## Protein abundance in human U251 glioblastoma cells carrying an uninduced DYRK1A hairpin [1-431 of 5183]

U251 glioblastoma cells were transduced with a lentivirus carrying a doxycycline-inducible short hairpin RNA against the kinase DYRK1A. Without doxycycline the hairpin is not expressed, so these cells serve as a baseline. Whole-cell lysates were measured by label-free mass spectrometry, and the proteins are ranked by estimated abundance.

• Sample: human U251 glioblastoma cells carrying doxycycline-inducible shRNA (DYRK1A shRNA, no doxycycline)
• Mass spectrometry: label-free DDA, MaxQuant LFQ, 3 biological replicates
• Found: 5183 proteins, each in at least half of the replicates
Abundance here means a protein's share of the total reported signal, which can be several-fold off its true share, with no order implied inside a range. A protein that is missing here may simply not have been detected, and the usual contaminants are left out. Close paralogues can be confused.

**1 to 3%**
ACTG1 (Actin, cytoplasmic 2); ACTN4 (Alpha-actinin-4); EEF1A1/EEF1A1P5 (Elongation factor 1-alpha 1); ENO1 (Alpha-enolase); FLNA (Filamin-A); MYH9 (Myosin-9); PKM (Pyruvate kinase PKM); VIM (Vimentin).

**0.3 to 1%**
AHNAK (Neuroblast differentiation-associated protein AHNAK); ALDOA (Fructose-bisphosphate aldolase A); ANXA1 (Annexin A1); ANXA2/ANXA2P2 (Annexin A2); CALR (Calreticulin); CFL1 (Cofilin-1); CLTC (Clathrin heavy chain 1); CTSD (Cathepsin D); DYNC1H1 (Cytoplasmic dynein 1 heavy chain 1); EEF2 (Elongation factor 2); FASN (Fatty acid synthase); FLNB (Filamin-B); GAPDH (Glyceraldehyde-3-phosphate dehydrogenase); GFAP (Glial fibrillary acidic protein); GPI (Glucose-6-phosphate isomerase).
H2AC6/H2AC25/H2AC4 (Histone H2A type 1-C); H2BC14/H2BC15/H2BC9/… (Histone H2B type 1-M); H4C1 (Histone H4); HSP90AA1 (Heat shock protein HSP 90-alpha); HSP90AB1 (Heat shock protein HSP 90-beta); HSP90B1 (Endoplasmin); HSPA5 (Endoplasmic reticulum chaperone BiP); HSPA8 (Heat shock cognate 71 kDa protein); HSPD1 (60 kDa heat shock protein, mitochondrial); IQGAP1 (Ras GTPase-activating-like protein IQGAP1); MAP1B (Microtubule-associated protein 1B); MSN (Moesin); NME2 (Nucleoside diphosphate kinase B); P4HB (Protein disulfide-isomerase); PDIA3 (Protein disulfide-isomerase A3).
PGK1 (Phosphoglycerate kinase 1); PLEC (Plectin); PPIA (Peptidyl-prolyl cis-trans isomerase A); PRDX1 (Peroxiredoxin-1); PRKDC (DNA-dependent protein kinase catalytic subunit); S100A6 (Protein S100-A6); TAGLN2 (Transgelin-2); TKT (Transketolase); TLN1 (Talin-1); TPI1 (Triosephosphate isomerase); TUBA1B (Tubulin alpha-1B chain); TUBB (Tubulin beta chain); TUBB4B (Tubulin beta-4B chain); UCHL1 (Ubiquitin carboxyl-terminal hydrolase isozyme L1); VCP (Transitional endoplasmic reticulum ATPase).
YWHAE (14-3-3 protein epsilon).

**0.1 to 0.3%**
AARS1 (Alanine--tRNA ligase, cytoplasmic); ACLY (ATP-citrate synthase); ACTC1/ACTA1 (Actin, alpha cardiac muscle 1); ACTN1 (Alpha-actinin-1); ACTR3 (Actin-related protein 3); AKR1B1 (Aldo-keto reductase family 1 member B1); ANXA5 (Annexin A5); ATP1A1 (Sodium/potassium-transporting ATPase subunit alpha-1); ATP5F1A (ATP synthase F(1) complex subunit alpha, mitochondrial); ATP5F1B (ATP synthase F(1) complex subunit beta, mitochondrial); CALD1 (Caldesmon); CALM3/CALM2/CALM1 (Calmodulin-3); CALU (Calumenin); CANX (Calnexin); CAP1 (Adenylyl cyclase-associated protein 1); CAPS (Calcyphosin); CCT2 (T-complex protein 1 subunit beta); CCT3 (T-complex protein 1 subunit gamma); CCT4 (T-complex protein 1 subunit delta); CCT5 (T-complex protein 1 subunit epsilon); CCT6A (T-complex protein 1 subunit zeta); CCT7 (T-complex protein 1 subunit eta); CCT8 (T-complex protein 1 subunit theta); CD44 (CD44 antigen); CKAP4 (Cytoskeleton-associated protein 4); CLIC1 (Chloride intracellular channel protein 1); CLIC4 (Chloride intracellular channel protein 4); CNN3 (Calponin-3); CSE1L (Exportin-2).
DHX9 (ATP-dependent RNA helicase A); DPYSL3 (Dihydropyrimidinase-related protein 3); EEF1D (Elongation factor 1-delta); EEF1G (Elongation factor 1-gamma); EIF4A1 (Eukaryotic initiation factor 4A-I); EIF5A/EIF5AL1 (Eukaryotic translation initiation factor 5A-1); EZR (Ezrin); G6PD (Glucose-6-phosphate 1-dehydrogenase); GANAB (Neutral alpha-glucosidase AB); GDI2 (Rab GDP dissociation inhibitor beta); GSN (Gelsolin); GSTP1 (Glutathione S-transferase P); H3C1/H3-4/H3-5 (Histone H3.1); HLA-A (HLA class I histocompatibility antigen, A alpha chain); HNRNPA1/HNRNPA1L3 (Heterogeneous nuclear ribonucleoprotein A1); HNRNPA2B1 (Heterogeneous nuclear ribonucleoproteins A2/B1); HNRNPC (Heterogeneous nuclear ribonucleoproteins C1/C2); HNRNPK (Heterogeneous nuclear ribonucleoprotein K); HNRNPM (Heterogeneous nuclear ribonucleoprotein M); HNRNPU (Heterogeneous nuclear ribonucleoprotein U); HSPA1B/HSPA1A (Heat shock 70 kDa protein 1B); HSPA9 (Stress-70 protein, mitochondrial); HSPB1 (Heat shock protein beta-1); HSPH1 (Heat shock protein 105 kDa); HYOU1 (Hypoxia up-regulated protein 1); ILF3 (Interleukin enhancer-binding factor 3); ITGA3 (Integrin alpha-3); KPNB1 (Importin subunit beta-1); LAMP2 (Lysosome-associated membrane glycoprotein 2).
LDHB (L-lactate dehydrogenase B chain); LGALS1 (Galectin-1); LMNA (Prelamin-A/C); MDH2 (Malate dehydrogenase, mitochondrial); MTHFD1 (C-1-tetrahydrofolate synthase, cytoplasmic); MYL6 (Myosin light polypeptide 6); MYOF (Myoferlin); NCL (Nucleolin); NES (Nestin); NPEPPS (Puromycin-sensitive aminopeptidase); NPM1 (Nucleophosmin); PAICS (Bifunctional phosphoribosylaminoimidazole carboxylase/phosphoribosylaminoimidazole succinocarboxamide synthetase); PARK7 (Parkinson disease protein 7); PDIA4 (Protein disulfide-isomerase A4); PDIA6 (Protein disulfide-isomerase A6); PEBP1 (Phosphatidylethanolamine-binding protein 1); PFKP (ATP-dependent 6-phosphofructokinase, platelet type); PFN1 (Profilin-1); PGAM1 (Phosphoglycerate mutase 1); PGD (6-phosphogluconate dehydrogenase, decarboxylating); PHGDH (D-3-phosphoglycerate dehydrogenase); PLS3 (Plastin-3); PPIB (Peptidyl-prolyl cis-trans isomerase B); PRDX2 (Peroxiredoxin-2); PRDX6 (Peroxiredoxin-6); PRKCSH (Glucosidase 2 subunit beta); PSAP (Prosaposin); PSMD2 (26S proteasome non-ATPase regulatory subunit 2); PTBP1 (Polypyrimidine tract-binding protein 1).
RACK1 (Small ribosomal subunit protein RACK1); RAN (GTP-binding nuclear protein Ran); RPL3 (Large ribosomal subunit protein uL3); RPL6 (Large ribosomal subunit protein eL6); RPLP0/RPLP0P6 (Large ribosomal subunit protein uL10); RPN1 (Dolichyl-diphosphooligosaccharide--protein glycosyltransferase subunit 1); RPS3 (Small ribosomal subunit protein uS3); RPSA (Small ribosomal subunit protein uS2); S100A11 (Protein S100-A11); SLC25A5 (ADP/ATP translocase 2); SND1 (Staphylococcal nuclease domain-containing protein 1); SPTAN1 (Spectrin alpha chain, non-erythrocytic 1); SPTBN1 (Spectrin beta chain, non-erythrocytic 1); STIP1 (Stress-induced-phosphoprotein 1); TCP1 (T-complex protein 1 subunit alpha); TNC (Tenascin); TPM3 (Tropomyosin alpha-3 chain); TXN (Thioredoxin); UBA1 (Ubiquitin-like modifier-activating enzyme 1); VCL (Vinculin); WDR1 (WD repeat-containing protein 1); XRCC5 (X-ray repair cross-complementing protein 5); YWHAQ (14-3-3 protein theta); YWHAZ (14-3-3 protein zeta/delta).

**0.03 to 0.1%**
A0A1W2PNV4 (Actin-related protein 2/3 complex subunit 1A); ACADVL (Very long-chain specific acyl-CoA dehydrogenase, mitochondrial); ACO2 (Aconitate hydratase, mitochondrial); ACTR2 (Actin-related protein 2); AHCY (Adenosylhomocysteinase); AKAP12 (A-kinase anchor protein 12); ALCAM (CD166 antigen); ALDH18A1 (Delta-1-pyrroline-5-carboxylate synthase); ANXA6 (Annexin A6); AP2B1 (AP-2 complex subunit beta).
ARF4 (ADP-ribosylation factor 4); ARHGDIA (Rho GDP-dissociation inhibitor 1); ARPC2 (Actin-related protein 2/3 complex subunit 2); ATP6V1A (V-type proton ATPase catalytic subunit A); B2M (Beta-2-microglobulin); BCAP31 (B-cell receptor-associated protein 31); BSG (Basigin); C1QBP (Complement component 1 Q subcomponent-binding protein, mitochondrial); CAND1 (Cullin-associated NEDD8-dissociated protein 1); CAPN1 (Calpain-1 catalytic subunit).
CAPN2 (Calpain-2 catalytic subunit); CAPNS1 (Calpain small subunit 1); CAPZA2 (F-actin-capping protein subunit alpha-2); CAPZB (F-actin-capping protein subunit beta); CAT (Catalase); CAVIN1 (Caveolae-associated protein 1); CBR1 (Carbonyl reductase [NADPH] 1); CDC42 (Cell division control protein 42 homolog); CKAP5 (Cytoskeleton-associated protein 5); CNP (2',3'-cyclic-nucleotide 3'-phosphodiesterase).
COPA (Coatomer subunit alpha); COPB1 (Coatomer subunit beta); COPB2 (Coatomer subunit beta'); COPG1 (Coatomer subunit gamma-1); CORO1C (Coronin-1C); COTL1 (Coactosin-like protein); CS (Citrate synthase, mitochondrial); CSRP1 (Cysteine and glycine-rich protein 1); CSTB (Cystatin-B); CTNNA1 (Catenin alpha-1).
CTNNB1 (Catenin beta-1); CTSB (Cathepsin B); CTTN (Src substrate cortactin); DARS1 (Aspartate--tRNA ligase, cytoplasmic); DDB1 (DNA damage-binding protein 1); DDOST (Dolichyl-diphosphooligosaccharide--protein glycosyltransferase 48 kDa subunit); DDX1 (ATP-dependent RNA helicase DDX1); DDX39B (Spliceosome RNA helicase DDX39B); DDX3X (ATP-dependent RNA helicase DDX3X); DDX5 (Probable ATP-dependent RNA helicase DDX5).
DPYSL2 (Dihydropyrimidinase-related protein 2); DST (Dystonin); DSTN (Destrin); ECHS1 (Enoyl-CoA hydratase, mitochondrial); EEA1 (Early endosome antigen 1); EEF1B2 (Elongation factor 1-beta); EFTUD2 (116 kDa U5 small nuclear ribonucleoprotein component); EHD2 (EH domain-containing protein 2); EHD4 (EH domain-containing protein 4); EIF2S3/EIF2S3B (Eukaryotic translation initiation factor 2 subunit 3).
EIF3A (Eukaryotic translation initiation factor 3 subunit A); EIF3B (Eukaryotic translation initiation factor 3 subunit B); EIF3C/EIF3CL (Eukaryotic translation initiation factor 3 subunit C); EIF3I (Eukaryotic translation initiation factor 3 subunit I); EIF3L (Eukaryotic translation initiation factor 3 subunit L); EIF4G1 (Eukaryotic translation initiation factor 4 gamma 1); EIF4H (Eukaryotic translation initiation factor 4H); ENO2 (Gamma-enolase); EPHX1 (Epoxide hydrolase 1); EPRS1 (Bifunctional glutamate/proline--tRNA ligase).
FH (Fumarate hydratase, mitochondrial); G3BP1 (Ras GTPase-activating protein-binding protein 1); GARS1 (Glycine--tRNA ligase); GART (Trifunctional purine biosynthetic protein adenosine-3); GBE1 (1,4-alpha-glucan-branching enzyme); GCN1 (Stalled ribosome sensor GCN1); GDI1 (Rab GDP dissociation inhibitor alpha); GGH (Gamma-glutamyl hydrolase); GLO1 (Lactoylglutathione lyase); GNAI2 (Guanine nucleotide-binding protein G(i) subunit alpha-2).
GNB1 (Guanine nucleotide-binding protein G(I)/G(S)/G(T) subunit beta-1); GOT2 (Aspartate aminotransferase, mitochondrial); GPD2 (Glycerol-3-phosphate dehydrogenase, mitochondrial); GSTK1 (Glutathione S-transferase kappa 1); H1-3 (Histone H1.3); H1-5 (Histone H1.5); H2AZ2/H2AZ1 (Histone H2A.V); HADHA (Trifunctional enzyme subunit alpha, mitochondrial); HDLBP (Vigilin); HEXB (Beta-hexosaminidase subunit beta).
HINT1 (Adenosine 5'-monophosphoramidase HINT1); HK1 (Hexokinase-1); HMGB1 (High mobility group protein B1); HNRNPA0 (Heterogeneous nuclear ribonucleoprotein A0); HNRNPA3 (Heterogeneous nuclear ribonucleoprotein A3); HNRNPD (Heterogeneous nuclear ribonucleoprotein D0); HNRNPF (Heterogeneous nuclear ribonucleoprotein F); HNRNPH1 (Heterogeneous nuclear ribonucleoprotein H); HNRNPL (Heterogeneous nuclear ribonucleoprotein L); HNRNPR (Heterogeneous nuclear ribonucleoprotein R).
HSPA4 (Heat shock 70 kDa protein 4); HSPE1 (10 kDa heat shock protein, mitochondrial); HUWE1 (E3 ubiquitin-protein ligase HUWE1); IARS1 (Isoleucine--tRNA ligase, cytoplasmic); IGF2R (Cation-independent mannose-6-phosphate receptor); ILF2 (Interleukin enhancer-binding factor 2); IMMT (MICOS complex subunit MIC60); IMPDH2 (Inosine-5'-monophosphate dehydrogenase 2); IPO5 (Importin-5); IPO7 (Importin-7).
ITGAV (Integrin alpha-V); ITGB1 (Integrin beta-1); ITGB4 (Integrin beta-4); KHSRP (Far upstream element-binding protein 2); KIF5B (Kinesin-1 heavy chain); KTN1 (Kinectin); LARS1 (Leucine--tRNA ligase, cytoplasmic); LMNB1 (Lamin-B1); LMNB2 (Lamin-B2); LRPPRC (Leucine-rich PPR motif-containing protein, mitochondrial).
LRRC59 (Leucine-rich repeat-containing protein 59); MACF1 (Microtubule actin crosslinking factor 1); MACROH2A1 (Core histone macro-H2A.1); MAP1A (Microtubule-associated protein 1A); MAP4 (Microtubule-associated protein); MATR3 (Matrin-3); MDH1 (Malate dehydrogenase, cytoplasmic); MTPN (Myotrophin); MVP (Major vault protein); MYH10 (Myosin-10).
MYL12A/MYL9 (Myosin regulatory light chain 12A); MYO1C (Unconventional myosin-Ic); NACA (Nascent polypeptide-associated complex subunit alpha); NAMPT (Nicotinamide phosphoribosyltransferase); NAPA (Alpha-soluble NSF attachment protein); NDRG1 (Protein NDRG1); NIBAN1 (Protein Niban 1); NIBAN2 (Protein Niban 2); NONO (Non-POU domain-containing octamer-binding protein); NQO1 (NAD(P)H dehydrogenase [quinone] 1).
NSF (Vesicle-fusing ATPase); NUDC (Nuclear migration protein nudC); NUMA1 (Nuclear mitotic apparatus protein 1); OCIAD2 (OCIA domain-containing protein 2); OLA1 (Obg-like ATPase 1); PA2G4 (Proliferation-associated protein 2G4); PABPC1 (Polyadenylate-binding protein 1); PAFAH1B1 (Platelet-activating factor acetylhydrolase IB subunit beta); PARP1 (Poly [ADP-ribose] polymerase 1); PCBP1 (Poly(rC)-binding protein 1).
PCBP2 (Poly(rC)-binding protein 2); PCMT1 (Protein-L-isoaspartate(D-aspartate) O-methyltransferase); PCNA (Proliferating cell nuclear antigen); PDCD6IP (Programmed cell death 6-interacting protein); PFKL (ATP-dependent 6-phosphofructokinase, liver type); PGM1 (Phosphoglucomutase-1); PGM2 (Phosphopentomutase); PHB1 (Prohibitin 1); PLOD1 (Procollagen-lysine,2-oxoglutarate 5-dioxygenase 1); PLOD2 (Procollagen-lysine,2-oxoglutarate 5-dioxygenase 2).
PPA1 (Inorganic pyrophosphatase); PPP1CB (Serine/threonine-protein phosphatase PP1-beta catalytic subunit); PPP2R1A (Serine/threonine-protein phosphatase 2A 65 kDa regulatory subunit A alpha isoform); PRDX3 (Thioredoxin-dependent peroxide reductase, mitochondrial); PRDX4 (Peroxiredoxin-4); PRPF8 (Pre-mRNA-processing-splicing factor 8); PSMA1 (Proteasome subunit alpha type-1); PSMA6 (Proteasome subunit alpha type-6); PSMA7 (Proteasome subunit alpha type-7); PSMC1 (26S proteasome regulatory subunit 4).
PSMC2 (26S proteasome regulatory subunit 7); PSMC4 (26S proteasome regulatory subunit 6B); PSMD1 (26S proteasome non-ATPase regulatory subunit 1); PSMD11 (26S proteasome non-ATPase regulatory subunit 11); PSMD13 (26S proteasome non-ATPase regulatory subunit 13); PSMD3 (26S proteasome non-ATPase regulatory subunit 3); PSME1 (Proteasome activator complex subunit 1); PTGES3 (Prostaglandin E synthase 3); PYGB (Glycogen phosphorylase, brain form); QARS1 (Glutamine--tRNA ligase).
RAB11A (Ras-related protein Rab-11A); RAB1B (Ras-related protein Rab-1B); RAB7A (Ras-related protein Rab-7a); RARS1 (Arginine--tRNA ligase, cytoplasmic); RBBP7 (Histone-binding protein RBBP7); RCN1 (Reticulocalbin-1); RDX (Radixin); RHOA (Transforming protein RhoA); RNH1 (Ribonuclease inhibitor); RPL10A (Large ribosomal subunit protein uL1).
RPL11 (Large ribosomal subunit protein uL5); RPL12 (Large ribosomal subunit protein uL11); RPL15 (Large ribosomal subunit protein eL15); RPL17 (Large ribosomal subunit protein uL22); RPL19 (Large ribosomal subunit protein eL19); RPL23 (Large ribosomal subunit protein uL14); RPL23A (Large ribosomal subunit protein uL23); RPL31 (Large ribosomal subunit protein eL31); RPL4 (Large ribosomal subunit protein uL4); RPL5 (Large ribosomal subunit protein uL18).
RPL7 (Large ribosomal subunit protein uL30); RPL7A (Large ribosomal subunit protein eL8); RPL8 (Large ribosomal subunit protein uL2); RPL9 (Large ribosomal subunit protein uL6); RPLP1 (Large ribosomal subunit protein P1); RPLP2 (Large ribosomal subunit protein P2); RPN2 (Dolichyl-diphosphooligosaccharide--protein glycosyltransferase subunit 2); RPS12 (Small ribosomal subunit protein eS12); RPS14 (Small ribosomal subunit protein uS11); RPS15A (Small ribosomal subunit protein uS8).
RPS18 (Small ribosomal subunit protein uS13); RPS19 (Small ribosomal subunit protein eS19); RPS2 (Small ribosomal subunit protein uS5); RPS27A (Ubiquitin-ribosomal protein eS31 fusion protein); RPS3A (Small ribosomal subunit protein eS1); RPS4X (Small ribosomal subunit protein eS4, X isoform); RPS5 (Small ribosomal subunit protein uS7); RPS7 (Small ribosomal subunit protein eS7); RPS9 (Small ribosomal subunit protein uS4); RRBP1 (Ribosome-binding protein 1).
RTN4 (Reticulon-4); RUVBL1 (RuvB-like 1); S100A10 (Protein S100-A10); SEC22B (Vesicle-trafficking protein SEC22b); SEPTIN2 (Septin-2); SEPTIN9 (Septin-9); SERBP1 (SERPINE1 mRNA-binding protein 1); SET (Protein SET); SF3B3 (Splicing factor 3B subunit 3); SFPQ (Splicing factor, proline- and glutamine-rich).
SNRNP200 (U5 small nuclear ribonucleoprotein 200 kDa helicase); SOD1 (Superoxide dismutase [Cu-Zn]); SRI (Sorcin); SRSF1 (Serine/arginine-rich splicing factor 1); SSB (Lupus La protein); ST13/ST13P5 (Hsc70-interacting protein); SYNCRIP (Heterogeneous nuclear ribonucleoprotein Q); SYNM (Synemin); TALDO1 (Transaldolase); TFRC (Transferrin receptor protein 1).
THBS1 (Thrombospondin-1); THY1 (Thy-1 membrane glycoprotein); TNPO1 (Transportin-1); TPM4 (Tropomyosin alpha-4 chain); TPT1 (Translationally-controlled tumor protein); TUBB2B (Tubulin beta-2B chain); TUBB6 (Tubulin beta-6 chain); TUFM (Elongation factor Tu, mitochondrial); TXNDC5 (Thioredoxin domain-containing protein 5); TXNRD1 (Thioredoxin reductase 1, cytoplasmic).
UBA6 (Ubiquitin-like modifier-activating enzyme 6); UBR4 (E3 ubiquitin-protein ligase UBR4); UQCRC2 (Cytochrome b-c1 complex subunit 2, mitochondrial); USO1 (General vesicular transport factor p115); USP14 (Ubiquitin carboxyl-terminal hydrolase 14); USP9X (Ubiquitin carboxyl-terminal hydrolase 9X); UTRN (Utrophin); VARS1 (Valine--tRNA ligase); VDAC1 (Non-selective voltage-gated ion channel VDAC1); VDAC2 (Non-selective voltage-gated ion channel VDAC2).
VPS35 (Vacuolar protein sorting-associated protein 35); XPO1 (Exportin-1); XRCC6 (X-ray repair cross-complementing protein 6); YBX1 (Y-box-binding protein 1); YWHAB (14-3-3 protein beta/alpha); YWHAG (14-3-3 protein gamma).

Glycolytic enzymes and cytoskeletal proteins such as pyruvate kinase, filamin A, vimentin and actin dominate the list. The glial marker GFAP and the neuronal-type deubiquitinase UCHL1 rank among the abundant proteins.